# FSTL1, Follistatin-related protein 1 in Homo sapiens (entries 1 to 201 of 603)

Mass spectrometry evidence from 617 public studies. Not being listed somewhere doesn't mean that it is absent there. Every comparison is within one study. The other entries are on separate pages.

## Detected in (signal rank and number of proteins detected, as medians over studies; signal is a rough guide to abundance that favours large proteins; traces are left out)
amniotic fluid cells | no. 74 of 1800 (3 studies, 52 to 1700)
breast milk | no. 46 of 460 (1 study)
semen | no. 160 of 1300 (2 studies, 74 to 240)
aqueous humor | no. 120 of 740 (6 studies, 100 to 170)
vitreous humor | no. 110 of 600 (4 studies, 82 to 240)
uterine fluid | no. 350 of 2400 (1 study)
seminal plasma | no. 200 of 780 (1 study)
SGBS preadipocytes | no. 460 of 2600 (1 study)
nucleus pulposus | no. 260 of 830 (1 study)
cerebrospinal fluid | no. 250 of 760 (26 studies, middle half 200 to 310)
NP/inner annulus fibrosus | no. 300 of 990 (1 study)
HFFF2 cells | no. 770 of 6700 (1 study)
osteoblasts | no. 840 of 7100 (1 study)
H226 cells | no. 580 of 3100 (1 study)
iPSC-derived astrocytes (Homo sapiens with JC polyomavirus) | no. 900 of 7600 (1 study)
bone marrow mesenchymal stromal cells | no. 720 of 4800 (2 studies, 620 to 820)
synovial fibroblasts | no. 660 of 4100 (2 studies, 220 to 1100)
fibroblasts (Homo sapiens with Murine respirovirus) | no. 890 of 7300 (1 study)
astrocytes (Homo sapiens with Human immunodeficiency virus 1 with Severe acute respiratory syndrome coronavirus 2) | no. 830 of 5600 (1 study)
bronchoalveolar lavage fluid (Homo sapiens with Severe acute respiratory syndrome coronavirus 2) | no. 310 of 720 (1 study)
myoblasts (Homo sapiens with Zika virus) | no. 690 of 3300 (1 study)
synovial fluid | no. 260 of 490 (1 study)
surgical drain fluid | no. 510 of 1700 (1 study)
astrocytes (Homo sapiens with Severe acute respiratory syndrome coronavirus 2) | no. 940 of 5600 (1 study)
inner annulus fibrosus | no. 400 of 970 (1 study)
hepatic stellate cells | no. 1000 of 6400 (1 study)
fibroblasts | no. 1000 of 5700 (6 studies, 760 to 1400)
embryoid bodies | no. 1200 of 7200 (1 study)
foreskin fibroblasts | no. 980 of 4900 (2 studies, 430 to 1500)
neuroblastoma cells | no. 410 of 800 (1 study)
mesenchymal stem cells | no. 1000 of 4800 (4 studies, 770 to 1200)
blood plasma | no. 430 of 880 (4 studies, 230 to 770)
LPS141 cells | no. 1200 of 6600 (1 study)
IMR-90 cells | no. 1300 of 7500 (1 study)
bronchoalveolar lavage fluid | no. 450 of 910 (3 studies, 190 to 620)
skeletal muscle myotubes | no. 870 of 3400 (2 studies, 420 to 1300)
SK-OV-3 cells | no. 990 of 4400 (4 studies, 660 to 2900)
HUVEC | no. 1200 of 6500 (5 studies, 1200 to 3200)
ARPE-19 cells | no. 1400 of 8300 (1 study)
urine | no. 640 of 1700 (6 studies, 370 to 1200)
cardiac fibroblasts | no. 880 of 3200 (2 studies, 650 to 1100)
prostate | no. 790 of 2500 (3 studies, 640 to 3800)
cholangiocytes | no. 1400 of 7500 (1 study)
patient-derived glioblastoma cells | no. 1000 of 4100 (1 study)
BJ-5ta cells | no. 1300 of 6400 (1 study)
sweat | no. 500 of 920 (2 studies, 490 to 510)
Ewing sarcoma cells | no. 1400 of 7300 (1 study)
pancreatic stellate cells | no. 850 of 2600 (2 studies, 380 to 1300)
lymph node perfusate | no. 640 of 1500 (1 study)
gingival fibroblasts (Homo sapiens with Human alphaherpesvirus 1) | no. 1200 of 5200 (1 study)
coronary artery endothelial cells | no. 1200 of 3900 (4 studies, 630 to 3200)
kidney tubular epithelial cells | no. 1800 of 9200 (1 study)
iPSC-derived endothelial cells | no. 1500 of 6700 (1 study)
choroid plexus organoids | no. 1500 of 6300 (1 study)
drain fluid | no. 710 of 1500 (1 study)
myoblasts | no. 960 of 2700 (2 studies, 620 to 1300)
MO3.13 cells | no. 920 of 2400 (2 studies, 530 to 1300)
neuroepithelial stem cells | no. 1100 of 3200 (1 study)
LX-2 cells | no. 1600 of 7300 (2 studies, 980 to 2200)
AC16 cells | no. 1500 of 6500 (2 studies, 1300 to 1800)
BT-549 cells | no. 1400 of 5900 (4 studies, 920 to 4100)
Hs68 cells | no. 640 of 1200 (1 study)
HLE-B3 cells | no. 1300 of 4600 (1 study)
AC16 cells (Homo sapiens with Severe acute respiratory syndrome coronavirus 2) | no. 1300 of 4400 (1 study)
soleus muscle | no. 1400 of 5800 (1 study)
synovial membrane | no. 1600 of 7000 (1 study)
bone marrow stromal cells | no. 1000 of 2800 (2 studies, 660 to 1400)
HFF-1 cells (Homo sapiens with Monkeypox virus) | no. 1100 of 3000 (1 study)
mesangial cells | no. 1600 of 6800 (1 study)
valve interstitial cells | no. 1700 of 7600 (1 study)
saliva | no. 590 of 900 (1 study)
786-O cells | no. 910 of 2200 (1 study)
temporal artery | no. 1300 of 4200 (1 study)
follicular fluid | no. 620 of 980 (1 study)
dermal fibroblasts | no. 1500 of 5300 (10 studies, middle half 720 to 2200)
lentoid bodies | no. 1900 of 8700 (1 study)
1BR3-hTERT cells | no. 1700 of 7400 (1 study)
dental pulp stem cells | no. 1300 of 4400 (1 study)
internal thoracic artery endothelial cells | no. 1100 of 3000 (1 study)
DAOY cells | no. 1600 of 5900 (2 studies, 1300 to 1800)
HMC3 cells | no. 1800 of 8100 (2 studies, 740 to 2900)
VCaP cells | no. 1600 of 6300 (2 studies, 1600 to 1700)
seminal vesicle | no. 880 of 1800 (1 study)
HFFF-TERT fibroblasts | no. 1700 of 6900 (2 studies, 1700 to 1800)
aortic valve | no. 1300 of 3800 (1 study)
platelets | no. 1200 of 3500 (3 studies, 980 to 2600)
1321N1 cells | no. 2200 of 11000 (1 study)
outer annulus fibrosus | no. 810 of 1500 (1 study)
BEAS-2B cells | no. 1500 of 5100 (2 studies, 1400 to 1600)
iPSC-derived midbrain progenitor cells | no. 1700 of 6700 (1 study)
PANC-1 and stellate cell co-culture | no. 1000 of 2200 (1 study)
adipose-derived stem cells | no. 1200 of 3100 (1 study)
bone marrow mesenchymal progenitor cells | no. 1300 of 3500 (1 study)
endothelial colony forming cells | no. 2000 of 8300 (1 study)
BJ fibroblasts | no. 1100 of 2500 (1 study)
hTERT RPE-1 cells | no. 1800 of 7100 (3 studies, 1600 to 2000)
sperm | no. 1500 of 4500 (4 studies, 1200 to 1800)
sputum | no. 960 of 1900 (2 studies, 780 to 1100)
subcutaneous adipose tissue | no. 1300 of 3600 (2 studies, 940 to 1700)
fibroblasts (Homo sapiens with Human betaherpesvirus 5) | no. 1800 of 6900 (1 study)
skin fibroblasts | no. 1400 of 4100 (9 studies, middle half 920 to 1700)
HFFF-TERT fibroblasts (Homo sapiens with Vaccinia virus) | no. 1900 of 6900 (2 studies, 1400 to 2300)
induced pluripotent stem cells | no. 2000 of 7700 (15 studies, middle half 1700 to 2800)
Hs 578T cells | no. 1700 of 5600 (2 studies, 1100 to 2300)
urinary bladder | no. 920 of 1600 (1 study)
olfactory neuroepithelial cells | no. 1300 of 2900 (1 study)
Flp-In T-REx 293 cells | no. 2200 of 8300 (1 study)
amnion | no. 1100 of 2100 (1 study)
tear fluid | no. 1200 of 2700 (4 studies, 620 to 1600)
iPSC-derived cardiomyocytes | no. 1900 of 6300 (4 studies, 1600 to 2500)
cancer-associated fibroblasts | no. 2000 of 6700 (2 studies, 1600 to 2400)
astrocytes | no. 1500 of 4000 (3 studies, 840 to 2000)
glioblastoma cells | no. 2100 of 7200 (3 studies, 1700 to 2800)
KURAMOCHI cells | no. 1700 of 5100 (1 study)
osteosarcoma cells | no. 2100 of 7100 (1 study)
dermal interstitial fluid | no. 900 of 1300 (1 study)
carotid artery | no. 1200 of 2200 (1 study)
BLM cells | no. 2200 of 7700 (1 study)
DKFZ-BT40 cells | no. 1900 of 5600 (1 study)
pleura | no. 1900 of 5500 (1 study)
T24 cells | no. 2000 of 6100 (2 studies, 650 to 3300)
liver endothelial cells | no. 2300 of 8400 (1 study)
BT40 cells | no. 1700 of 4600 (1 study)
coronary artery smooth muscle cells | no. 1500 of 3600 (2 studies, 1500 to 1600)
embryonic stem cells | no. 2200 of 7200 (5 studies, 1700 to 3200)
brown adipocytes | no. 1400 of 3100 (1 study)
SU.86.86 cells | no. 2300 of 7900 (1 study)
lung endothelial cells | no. 2400 of 8500 (1 study)
blood platelets | no. 1100 of 1900 (3 studies, 570 to 1200)
WI-38 cells | no. 1300 of 2500 (1 study)
kidney endothelial cells | no. 2400 of 8500 (1 study)
HFF-1 cells | no. 1800 of 4700 (4 studies, 1300 to 2300)
blood outgrowth endothelial cells | no. 2400 of 8300 (1 study)
iPSC-derived midbrain dopaminergic neurons | no. 2200 of 6800 (2 studies, 1700 to 2600)
KYSE-270 cells | no. 2400 of 8300 (1 study)
iPSC-derived retinal pigment epithelium | no. 2300 of 7600 (1 study)
proximal tubular epithelial cells | no. 2100 of 6400 (1 study)
cervical squamous cell carcinoma cells | no. 2100 of 6300 (1 study)
U2OS cells | no. 2100 of 6400 (13 studies, middle half 1400 to 2800)
iPSC-derived cardioids | no. 1800 of 4600 (1 study)
dermal microvascular endothelial cells | no. 2200 of 6500 (1 study)
hESC-derived organoids | no. 2300 of 7200 (1 study)
neural progenitor cells | no. 2300 of 7300 (3 studies, 600 to 3900)
diffuse intrinsic pontine glioma cells | no. 1400 of 2600 (1 study)
podocytes | no. 1500 of 2900 (1 study)
visceral adipose tissue | no. 1100 of 1600 (1 study)
MDA-MB-436 cells | no. 1100 of 1600 (1 study)
brain endothelial cells | no. 2600 of 8500 (1 study)
decidua | no. 1200 of 1900 (1 study)
cardiac endothelial cells | no. 2600 of 8400 (1 study)
DKFZ-BT66 cells | no. 2100 of 5700 (1 study)
pancreatic tumor | no. 2600 of 8200 (2 studies, 1900 to 3200)
KGN cells | no. 1800 of 4100 (3 studies, 860 to 2600)
pancreatic duct-like organoids | no. 2100 of 5200 (2 studies, 1900 to 2300)
glioma stem cells | no. 2700 of 8500 (2 studies, 2200 to 3200)
Ishikawa cells | no. 2100 of 5400 (2 studies, 1900 to 2300)
iPSC-derived astrocytes | no. 2400 of 6800 (4 studies, 2000 to 3400)
prostate cancer cells | no. 2000 of 4500 (2 studies, 830 to 3100)
pancreatic β-like cell spheroids | no. 1400 of 2400 (1 study)
stem cell-derived cardiomyocyte aggregates | no. 1800 of 4000 (1 study)
Caki-1 cells | no. 1400 of 2200 (1 study)
RD cells | no. 2600 of 7700 (2 studies, 2100 to 3100)
IGROV1 cells | no. 2100 of 5200 (1 study)
iPSC-derived myoblasts | no. 2300 of 5700 (1 study)
myotubes | no. 1800 of 3700 (2 studies, 1500 to 2200)
iPSC-derived cardiomyocyte differentiation culture | no. 2000 of 4400 (1 study)
MRC-5 cells | no. 2100 of 4700 (2 studies, 2000 to 2200)
brain organoids (Homo sapiens with Oropouche virus) | no. 2200 of 5200 (1 study)
MRC-5 cells (Homo sapiens with Simian adenovirus Y25 with Severe acute respiratory syndrome coronavirus 2) | no. 2300 of 5900 (1 study)
midbrain organoids | no. 2500 of 6300 (1 study)
iPS cells | no. 1900 of 3800 (4 studies, 1700 to 3300)
NCH82 cells | no. 1600 of 2600 (1 study)
U251 cells | no. 1900 of 3600 (1 study)
aortic endothelial cells | no. 2500 of 6100 (2 studies, 2400 to 2500)
thoracic aorta | no. 2600 of 6800 (1 study)
cerebral organoids | no. 2400 of 5700 (4 studies, 2000 to 3300)
retinal pigment epithelium | no. 2700 of 7100 (1 study)
lung microvascular endothelial cells | no. 2200 of 4600 (1 study)
induced hepatocytes | no. 2400 of 5900 (1 study)
hTERT-BJ-5ta fibroblasts | no. 1500 of 2300 (1 study)
OVCAR-8 cells | no. 2600 of 6300 (2 studies, 2100 to 3000)
pericytes (Homo sapiens with Severe acute respiratory syndrome coronavirus 2) | no. 2600 of 6500 (1 study)
colon | no. 2300 of 4800 (1 study)
EA.hy926 cells | no. 2900 of 7900 (2 studies, 2000 to 3900)
CHME3 cells | no. 2000 of 3800 (1 study)
HFFF-TERT fibroblasts (Homo sapiens with Human betaherpesvirus 5) | no. 2800 of 7000 (2 studies, 1700 to 3900)
differentiated neurons | no. 1900 of 3200 (1 study)
PC-3 cells | no. 2800 of 6600 (8 studies, middle half 2200 to 3100)
metastatic pancreatic ductal adenocarcinoma tumor | no. 2800 of 7000 (1 study)
meibomian gland carcinoma cells | no. 2100 of 3800 (1 study)
cultured adipocytes | no. 2600 of 6000 (1 study)
pericytes (Homo sapiens with Human immunodeficiency virus 1 with Severe acute respiratory syndrome coronavirus 2) | no. 2700 of 6500 (1 study)
left ventricle | no. 2700 of 6200 (3 studies, 2500 to 3600)
adipocytes | no. 2100 of 3700 (2 studies, 1500 to 2700)
Tig120 fibroblasts | no. 2000 of 3500 (1 study)
iPSC-derived cardiac cells | no. 2800 of 6800 (1 study)
HPNE cells | no. 2400 of 4900 (1 study)
liver spheroids | no. 2700 of 5900 (1 study)
SaOS-2 cells | no. 2500 of 5400 (2 studies, 2300 to 2800)
bone marrow mesenchymal stem cells | no. 2600 of 5500 (2 studies, 2400 to 2800)
HT-1080 cells | no. 3200 of 8500 (2 studies, 2300 to 4100)